== Bacillus subtilis Nucleoid occlusion protein (noc) [P37524] ==

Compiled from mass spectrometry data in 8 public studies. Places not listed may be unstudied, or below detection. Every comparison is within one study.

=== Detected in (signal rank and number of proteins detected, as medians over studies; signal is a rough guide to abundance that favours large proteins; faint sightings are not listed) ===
pellicle biofilm; no. 820 of 2500 (1 study)
cultured cells; no. 730 of 1700 (6 studies, 400 to 980)
spores; no. 880 of 1800 (1 study)

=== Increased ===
pellicle biofilm of Bacillus subtilis NCIB 3610; 20 h vs 8 h of biofilm growth: 1.5x (n=3)
pellicle biofilm of Bacillus subtilis NCIB 3610; 32 h vs 8 h of biofilm growth: 1.6x (n=3)